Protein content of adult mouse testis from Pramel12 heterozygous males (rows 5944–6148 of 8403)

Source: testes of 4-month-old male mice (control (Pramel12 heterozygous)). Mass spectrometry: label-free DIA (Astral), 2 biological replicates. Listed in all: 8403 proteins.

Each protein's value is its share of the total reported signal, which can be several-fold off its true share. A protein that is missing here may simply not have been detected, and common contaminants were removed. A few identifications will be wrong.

| gene | abundance (ppm) |
| --- | --- |
| Pde4a | 16 |
| Mettl2 | 16 |
| Mllt11 | 16 |
| Coq8b | 16 |
| Ifi35 | 15 |
| Crtc2 | 15 |
| Ctdnep1 | 15 |
| Clic6 | 15 |
| Zfand3 | 15 |
| Wipf2 | 15 |
| Frmd8 | 15 |
| Gpatch8 | 15 |
| Mettl1 | 15 |
| Gpc1 | 15 |
| Mecp2 | 15 |
| Adcy7 | 15 |
| Cox7a2l | 15 |
| Vars2 | 15 |
| Pkp4 | 15 |
| Nopchap1 | 15 |
| Abhd17b | 15 |
| Slc39a7 | 15 |
| Znf593 | 15 |
| Alcam | 15 |
| Abraxas1 | 15 |
| Tns2 | 15 |
| HVM27_MOUSE | 15 |
| Trmt10c | 15 |
| Cibar1 | 15 |
| Camk1d | 15 |
| Tbl1x | 15 |
| Otud6b | 15 |
| Slc2a1 | 15 |
| Slc35f2 | 15 |
| Trim11 | 15 |
| Ogg1 | 15 |
| Sars2 | 15 |
| Gins3 | 15 |
| Pmvk | 15 |
| Phf23 | 15 |
| Slc9a1 | 15 |
| Sap130 | 15 |
| Med6 | 15 |
| Adck1 | 15 |
| Crp | 15 |
| Mboat2 | 15 |
| Ribc2 | 15 |
| Hmmr | 15 |
| Txndc15 | 15 |
| Thy1 | 15 |
| Cpvl | 15 |
| Tgfbr1 | 15 |
| Arl15 | 15 |
| Penk | 15 |
| Tpk1 | 15 |
| Thg1l | 15 |
| Spata17 | 15 |
| Dgat2 | 15 |
| Tnfaip2 | 15 |
| Scai | 15 |
| Wdr20 | 15 |
| Aqp11 | 15 |
| Usp30 | 15 |
| Adarb1 | 15 |
| Spef2 | 15 |
| Cep68 | 15 |
| Kif13a | 15 |
| Mta3 | 15 |
| Pla2g15 | 15 |
| Retreg1 | 15 |
| CF089_MOUSE | 15 |
| Vit | 15 |
| Cyp2u1 | 15 |
| Mgmt | 15 |
| Sde2 | 15 |
| Ankrd39 | 15 |
| Wdr81 | 15 |
| Mapre2 | 15 |
| Hoga1 | 15 |
| Znf608 | 15 |
| Cggbp1 | 15 |
| Cpn2 | 15 |
| Serpina3a | 15 |
| Snx14 | 15 |
| Garin5a | 15 |
| Caskin1 | 15 |
| Smcr8 | 15 |
| Selenoi | 15 |
| Pex10 | 15 |
| Cfap210 | 15 |
| Wasf1 | 15 |
| Sbf2 | 15 |
| Tpst1 | 15 |
| Smg7 | 15 |
| Sestd1 | 15 |
| Pcgf6 | 15 |
| Ahdc1 | 15 |
| Ttc33 | 15 |
| Med9 | 15 |
| Rgs3 | 15 |
| Pcdh15 | 15 |
| Limch1 | 15 |
| Cth | 15 |
| Dgat1 | 15 |
| Prkab1 | 15 |
| Tm9sf1 | 15 |
| Pten | 15 |
| Cmc2 | 15 |
| Fam76a | 15 |
| Pdlim4 | 15 |
| CH033_MOUSE | 15 |
| Pdcl3 | 15 |
| Btbd9 | 15 |
| Myo10 | 15 |
| Catsper4 | 15 |
| Rnpc3 | 15 |
| Slc30a2 | 15 |
| Ahctf1 | 15 |
| Wwox | 15 |
| Cib1 | 15 |
| Ctu2 | 15 |
| Atp9b | 15 |
| Smad4 | 15 |
| Capn9 | 15 |
| Dmrtc2 | 15 |
| Cox15 | 15 |
| Satl1 | 15 |
| Sdad1 | 15 |
| Eif4enif1 | 15 |
| Haus2 | 15 |
| Homer1 | 15 |
| Ftsj1 | 15 |
| Arap1 | 15 |
| Rab5if | 15 |
| Xlr3c | 15 |
| Mettl14 | 15 |
| Dip2a | 15 |
| Tmem101 | 15 |
| Tmub1 | 15 |
| Lrrc41 | 15 |
| Nherf2 | 15 |
| Snx13 | 15 |
| Acap2 | 15 |
| Rsph10b | 15 |
| Serac1 | 15 |
| Med19 | 15 |
| Gk5 | 15 |
| Dock8 | 15 |
| Wfs1 | 14 |
| Rfx4 | 14 |
| Kct2 | 14 |
| Fam241b | 14 |
| Plcd3 | 14 |
| Prkacb | 14 |
| Fam133b | 14 |
| Mcm3ap | 14 |
| Phkg2 | 14 |
| Igfbp6 | 14 |
| Slc15a4 | 14 |
| Zfyve26 | 14 |
| Krt7 | 14 |
| Rpp40 | 14 |
| Znf830 | 14 |
| Chd1 | 14 |
| Shprh | 14 |
| Dcdc2c | 14 |
| Arsk | 14 |
| Cdc42ep1 | 14 |
| Galt | 14 |
| Gnl2 | 14 |
| Engase | 14 |
| KV5A4_MOUSE | 14 |
| Dnajc28 | 14 |
| Clec2d | 14 |
| Tmco5b | 14 |
| Fcgrt | 14 |
| Rmnd5a | 14 |
| Cyb5d2 | 14 |
| Ppcdc | 14 |
| Mast2 | 14 |
| Clcn2 | 14 |
| Mvk | 14 |
| Als2 | 14 |
| Fbxo9 | 14 |
| Eid3 | 14 |
| Nvl | 14 |
| Styx | 14 |
| Baz1b | 14 |
| Commd7 | 14 |
| Galnt12 | 14 |
| Tex15 | 14 |
| Frmpd1 | 14 |
| Slc12a9 | 14 |
| Plscr4 | 14 |
| Cdk18 | 14 |
| Itprid2 | 14 |
| Mbtd1 | 14 |
| Med24 | 14 |
| Lmbrd2 | 14 |
| Cep128 | 14 |
| Rcn3 | 14 |
| Trim17 | 14 |
| Ubtd1 | 14 |
| Pan2 | 14 |
| Cdan1 | 14 |